**Snx3 – Sorting nexin-3, Mus musculus [O70492] (entries 1 to 216 of 432)**

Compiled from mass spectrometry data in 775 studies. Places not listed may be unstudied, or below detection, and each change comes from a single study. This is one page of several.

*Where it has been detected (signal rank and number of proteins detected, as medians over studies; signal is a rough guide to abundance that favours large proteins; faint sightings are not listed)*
  liver sinusoidal endothelial cells | rank 220 of 6500 (1 study)
  cultured microglia | rank 310 of 7000 (1 study)
  spinal cord stem cell cultures | rank 300 of 4900 (1 study)
  GT1-7 cells | rank 260 of 3700 (1 study)
  visceral adipose tissue | rank 350 of 6300 (2 studies, 220 to 470)
  MEF cells | rank 320 of 5100 (1 study)
  peritoneal macrophages | rank 370 of 6800 (1 study)
  bone marrow-derived macrophages (Mus musculus with Mycobacterium avium) | rank 230 of 2100 (1 study)
  bone marrow-derived macrophages | rank 300 of 3600 (13 studies, middle half 270 to 820)
  alveolar macrophages | rank 330 of 4000 (1 study)
  subcutaneous adipose tissue | rank 410 of 6200 (2 studies, 280 to 540)
  hepatoma cells | rank 520 of 8600 (1 study)
  J774A.1 cells | rank 430 of 5900 (1 study)
  kidney glomerulus | rank 530 of 8800 (1 study)
  liver endothelial cells | rank 390 of 4100 (1 study)
  immortalized macrophages | rank 360 of 3400 (2 studies, 100 to 620)
  primary neurons | rank 620 of 9200 (1 study)
  blastocyst | rank 420 of 4200 (5 studies, 320 to 850)
  mast cells | rank 540 of 6600 (1 study)
  lung neutrophils | rank 410 of 3800 (1 study)
  reprogrammed hepatocytes | rank 430 of 3800 (1 study)
  macrophages | rank 520 of 5500 (2 studies, 360 to 680)
  RAW264.7 cells (Mus musculus with Streptococcus suis) | rank 380 of 2800 (1 study)
  microglia | rank 570 of 6000 (9 studies, middle half 320 to 690)
  Hoxb8-derived macrophages | rank 540 of 5100 (2 studies, 380 to 690)
  bEnd.3 cells | rank 570 of 5300 (2 studies, 440 to 700)
  renal proximal tubule cells | rank 350 of 2000 (1 study)
  immortalized bone marrow-derived macrophages | rank 540 of 4400 (5 studies, 400 to 1100)
  gonadal white adipocytes | rank 710 of 7600 (1 study)
  spermatocytes | rank 700 of 7000 (1 study)
  Neuro-2a cells | rank 600 of 5200 (4 studies, 460 to 740)
  C2C12 cells | rank 710 of 7200 (1 study)
  pancreatic cancer organoids | rank 600 of 5100 (1 study)
  BV-2 cells | rank 660 of 6000 (5 studies, 380 to 860)
  spinal cord neural stem cells | rank 630 of 5400 (1 study)
  morula | rank 430 of 2400 (4 studies, 370 to 550)
  late 1-cell embryo | rank 630 of 5200 (2 studies, 540 to 720)
  somatosensory cortex | rank 140 of 250 (1 study)
  dorsal root ganglion macrophages | rank 380 of 1900 (1 study)
  MII oocytes | rank 640 of 5200 (3 studies, 510 to 1500)
  ovary | rank 740 of 6900 (2 studies, 630 to 850)
  BMA3.1A7 cells | rank 660 of 5500 (1 study)
  cortical GFP-negative cells | rank 570 of 3900 (2 studies, 560 to 580)
  MPC3 cells | rank 460 of 2500 (1 study)
  late 2-cell embryo | rank 670 of 5200 (2 studies, 580 to 760)
  muscle-tendon junction | rank 550 of 3400 (1 study)
  pluripotent stem cells | rank 790 of 7000 (1 study)
  subcutaneous white adipose tissue | rank 740 of 6100 (3 studies, 390 to 1100)
  small cell lung cancer cells | rank 720 of 5700 (1 study)
  inhibitory forebrain neurons | rank 590 of 3800 (1 study)
  splenic red pulp macrophages | rank 800 of 6400 (1 study)
  embryonic fibroblasts | rank 710 of 4800 (26 studies, middle half 640 to 1100)
  skin fibroblasts | rank 760 of 5400 (1 study)
  RIL-175 cells | rank 450 of 1900 (1 study)
  bone marrow-derived dendritic cells (Mus musculus with Murine coronavirus) | rank 520 of 2600 (1 study)
  bone marrow-derived dendritic cells | rank 560 of 2900 (2 studies, 420 to 700)
  leukemia stem cells | rank 830 of 6100 (2 studies, 710 to 950)
  embryo | rank 780 of 5400 (2 studies, 630 to 930)
  cortico-hippocampal neurons | rank 670 of 3800 (1 study)
  cardiac outflow tract | rank 860 of 6200 (1 study)
  type II pneumocytes | rank 440 of 1600 (1 study)
  4-cell embryo | rank 640 of 3300 (2 studies, 630 to 650)
  osteoclasts | rank 660 of 3400 (1 study)
  thymus | rank 1000 of 7800 (3 studies, 890 to 1400)
  pelvis | rank 880 of 6100 (1 study)
  C2C12 myotubes | rank 690 of 3700 (4 studies, 180 to 1200)
  cortical neurons | rank 840 of 5200 (8 studies, middle half 770 to 1100)
  forearm bone | rank 950 of 6400 (1 study)
  adipose tissue | rank 970 of 6500 (1 study)
  femur | rank 740 of 3700 (2 studies, 590 to 890)
  epididymal white adipose tissue | rank 840 of 4800 (5 studies, 540 to 1200)
  1-cell embryo | rank 480 of 1500 (1 study)
  kidney tubules | rank 950 of 6100 (2 studies, 680 to 1200)
  mammary tumor cells | rank 640 of 2800 (2 studies, 400 to 890)
  bone marrow monocytes | rank 780 of 4100 (1 study)
  bone marrow | rank 820 of 4400 (4 studies, 420 to 1800)
  glomerulus | rank 800 of 4200 (5 studies, 200 to 1200)
  3T3-L1 adipocytes | rank 670 of 3000 (1 study)
  spinal cord macrophages | rank 1100 of 8400 (1 study)
  spleen | rank 990 of 6300 (12 studies, middle half 600 to 1200)
  astrocytes | rank 1000 of 6800 (2 studies, 680 to 1400)
  lung | rank 900 of 5000 (21 studies, middle half 740 to 1100)
  RAW264.7 cells | rank 880 of 4900 (5 studies, 450 to 1100)
  embryonic cerebral cortex | rank 1000 of 6200 (2 studies, 920 to 1100)
  kidney medullary cells | rank 830 of 4200 (1 study)
  NIH-3T3 cells | rank 870 of 4600 (8 studies, middle half 760 to 1200)
  cardiac endothelial cells | rank 600 of 2100 (1 study)
  Renca cells | rank 400 of 920 (1 study)
  sciatic nerve | rank 1000 of 6400 (5 studies, 400 to 2100)
  lung fibroblasts | rank 1100 of 7100 (1 study)
  preosteoclasts | rank 980 of 5600 (1 study)
  hippocampal neurons | rank 1100 of 7300 (2 studies, 530 to 1700)
  neocortex | rank 940 of 5100 (1 study)
  kidney | rank 920 of 4800 (28 studies, middle half 720 to 1200)
  spleen B cells | rank 1000 of 5900 (2 studies, 920 to 1100)
  midbrain | rank 940 of 5100 (1 study)
  gastric epithelial cells | rank 880 of 4400 (1 study)
  mIMCD-3 cells | rank 950 of 5100 (2 studies, 630 to 1300)
  intestine | rank 1200 of 7600 (3 studies, 240 to 2200)
  metaphase II oocytes | rank 540 of 1600 (1 study)
  γδT17 cells | rank 1100 of 6100 (1 study)
  round spermatids | rank 1100 of 6100 (2 studies, 740 to 1400)
  MutuDC cells | rank 1100 of 6400 (1 study)
  marginal zone B cells | rank 950 of 4900 (1 study)
  stomach | rank 1200 of 7700 (3 studies, 810 to 1400)
  splenic marginal zone B cells | rank 950 of 4900 (1 study)
  kidney abscess (Mus musculus with Staphylococcus aureus) | rank 620 of 2100 (1 study)
  activated B cells | rank 1200 of 7800 (2 studies, 970 to 1400)
  testis | rank 1000 of 5500 (8 studies, middle half 720 to 1300)
  calvarial osteoblasts | rank 960 of 4800 (1 study)
  Y1 cells | rank 810 of 3400 (1 study)
  right atrium | rank 1000 of 5500 (2 studies, 1000 to 1100)
  forepaw | rank 830 of 3500 (1 study)
  Pfa1 cells | rank 910 of 4100 (1 study)
  oocytes | rank 600 of 1800 (8 studies, middle half 490 to 670)
  prostate | rank 800 of 3100 (2 studies, 750 to 840)
  Hoxb8 progenitor cells | rank 990 of 4800 (1 study)
  cytotoxic T cells | rank 1200 of 6600 (5 studies, 1100 to 1300)
  cerebellum | rank 970 of 4500 (10 studies, middle half 770 to 1200)
  gonadal adipose tissue | rank 1200 of 6400 (1 study)
  forebrain | rank 990 of 4700 (2 studies, 780 to 1200)
  pancreatic epithelial cells | rank 1100 of 5400 (1 study)
  olfactory bulb | rank 890 of 3600 (3 studies, 440 to 2300)
  cortical cultures | rank 960 of 4200 (1 study)
  cochlea | rank 530 of 1300 (1 study)
  tenocytes | rank 1200 of 6200 (1 study)
  iKras PDAC cells | rank 1100 of 5100 (1 study)
  abscess interface (Mus musculus with Staphylococcus aureus) | rank 700 of 2200 (1 study)
  Pfa1 embryonic fibroblasts | rank 660 of 1900 (1 study)
  Hepa 1-6 cells | rank 1200 of 6100 (2 studies, 1100 to 1300)
  left atrium | rank 1100 of 5300 (2 studies, 1000 to 1200)
  fibroblasts | rank 1100 of 4800 (1 study)
  muscle stem cells | rank 1200 of 5900 (2 studies)
  skin | rank 790 of 2700 (3 studies, 700 to 820)
  neural progenitor cells | rank 740 of 2400 (3 studies, 420 to 990)
  hematopoietic progenitor cells | rank 1200 of 6600 (1 study)
  NCU10K cells | rank 920 of 3600 (1 study)
  IMG microglial cells | rank 1400 of 7700 (2 studies, 1100 to 1600)
  reticulocytes | rank 700 of 2000 (1 study)
  spinal cord | rank 900 of 3300 (6 studies, 560 to 1600)
  quadriceps muscle | rank 880 of 3100 (3 studies, 520 to 1500)
  neural retina | rank 1300 of 6200 (2 studies, 1000 to 1500)
  glomerular endothelial cells | rank 1000 of 4000 (1 study)
  hypothalamus | rank 960 of 3600 (8 studies, middle half 560 to 1300)
  CLU177 cells | rank 1000 of 4100 (1 study)
  LM3 cells | rank 1200 of 5800 (1 study)
  calvaria | rank 1100 of 4600 (1 study)
  striatum | rank 1200 of 5100 (9 studies, middle half 870 to 1900)
  pancreatic cancer cells | rank 1400 of 7100 (1 study)
  nucleus accumbens | rank 970 of 3500 (2 studies, 820 to 1100)
  sublingual gland | rank 1000 of 3900 (1 study)
  back skin | rank 990 of 3600 (1 study)
  Purkinje cells | rank 850 of 2600 (1 study)
  preCFU-E bone marrow progenitors | rank 1100 of 4400 (1 study)
  tendon | rank 900 of 3000 (2 studies, 440 to 1400)
  cultured hippocampal neurons | rank 1100 of 4400 (1 study)
  primary hepatocytes | rank 1200 of 4900 (2 studies, 1100 to 1200)
  CGR8 cells | rank 1300 of 6000 (1 study)
  CD8+ T cells | rank 1400 of 6500 (15 studies, middle half 960 to 1900)
  peritoneal exudate cells | rank 1200 of 4700 (1 study)
  lymph node T cells | rank 1400 of 7000 (1 study)
  spermatogonia | rank 1300 of 5900 (2 studies, 750 to 1900)
  hippocampal CA pyramidal cell layer | rank 1000 of 3800 (1 study)
  neuroblastoma tumor | rank 1500 of 8200 (2 studies, 1300 to 1700)
  aorta | rank 1000 of 3600 (5 studies, 870 to 1600)
  heart left ventricle | rank 1000 of 3500 (2 studies, 960 to 1100)
  induced regulatory T cells | rank 1100 of 3800 (1 study)
  cortex | rank 1100 of 4200 (3 studies, 890 to 1700)
  circle of Willis | rank 1100 of 4000 (1 study)
  Ba/F3 cells | rank 1200 of 4900 (3 studies, 1100 to 1600)
  brain | rank 1200 of 4700 (42 studies, middle half 1000 to 1700)
  embryonic stem cells | rank 1300 of 5000 (25 studies, middle half 980 to 1400)
  muscle | rank 1100 of 3500 (2 studies, 920 to 1200)
  blood progenitor cells | rank 1600 of 8300 (1 study)
  right ventricle | rank 1300 of 4900 (3 studies, 1200 to 1500)
  cortical projection neurons | rank 680 of 1400 (1 study)
  liver | rank 1200 of 4800 (86 studies, middle half 1000 to 1700)
  8-cell embryo | rank 880 of 2400 (3 studies, 660 to 1500)
  brainstem | rank 1300 of 5000 (2 studies, 740 to 1800)
  granulosa cells | rank 1000 of 3200 (1 study)
  large intestine | rank 1500 of 7300 (1 study)
  monocytic MDSCs | rank 780 of 1900 (1 study)
  blood basophils | rank 1100 of 3700 (1 study)
  gastruloids | rank 1300 of 5000 (1 study)
  pancreas | rank 1500 of 7000 (3 studies, 1300 to 1600)
  tibialis anterior muscle | rank 930 of 2500 (2 studies, 870 to 980)
  intestinal organoids | rank 1300 of 4600 (3 studies, 720 to 1300)
  pancreatic islets | rank 1400 of 5700 (6 studies, 940 to 3100)
  rectus femoris muscle | rank 980 of 2700 (1 study)
  prefrontal cortex | rank 1400 of 5600 (4 studies, 840 to 3000)
  small intestine | rank 1600 of 6900 (1 study)
  neural stem cells | rank 1100 of 3600 (4 studies, 540 to 1900)
  kidney cortex | rank 800 of 1700 (2 studies, 620 to 980)
  intestinal crypts | rank 1200 of 3800 (2 studies, 330 to 2000)
  preMegE bone marrow progenitors | rank 1300 of 4200 (1 study)
  medial prefrontal cortex | rank 950 of 2400 (1 study)
  left ventricle | rank 1400 of 4800 (5 studies, 1100 to 1600)
  paw skin | rank 1600 of 6900 (2 studies, 1200 to 2100)
  cancer-associated fibroblasts | rank 1400 of 5500 (1 study)
  spleen T cells | rank 1100 of 3300 (1 study)
  colon absorptive progenitor cells | rank 800 of 1600 (1 study)
  primary myoblasts | rank 1400 of 5000 (2 studies, 1100 to 1700)
  CD4+ T cells | rank 1600 of 6600 (8 studies, middle half 1100 to 2500)
  colon | rank 1100 of 3300 (12 studies, middle half 990 to 1300)
  AML12 cells | rank 1300 of 4100 (3 studies, 1200 to 1500)
  head | rank 1500 of 5800 (1 study)
  lens | rank 1100 of 3100 (2 studies, 950 to 1300)
  soleus muscle | rank 1300 of 4200 (7 studies, 640 to 1600)
  tail tendon | rank 980 of 2300 (1 study)
  kidney (Mus musculus with Mouse kidney parvovirus) | rank 920 of 2100 (1 study)
  dorsal root ganglion | rank 1800 of 7900 (3 studies, 1500 to 1900)
  E0771 cells | rank 1600 of 6000 (1 study)
  hepatocytes | rank 1500 of 5300 (4 studies, 690 to 2500)
  pericytes | rank 1500 of 5000 (1 study)
  distal colon | rank 1600 of 6000 (1 study)
  germinal vesicle oocytes | rank 1300 of 3800 (2 studies, 430 to 2100)